## Zea mays AAA+ ATPase domain-containing protein (LOC100147735)

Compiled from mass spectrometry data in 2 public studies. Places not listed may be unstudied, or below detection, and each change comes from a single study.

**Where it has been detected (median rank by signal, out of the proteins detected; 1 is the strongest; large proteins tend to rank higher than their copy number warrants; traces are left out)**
- leaf — #290 of 1400 (2 studies, 100 to 470)

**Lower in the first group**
- leaves of popcorn maize seedlings of the osmotic-tolerant inbred line 1824-2; PEG osmotic stress vs control in tolerant line: 2.7× (n=3)
- leaves of popcorn maize seedlings of the osmotic-sensitive inbred line 1877-3; PEG osmotic stress vs control in sensitive line: 3.6× (n=3)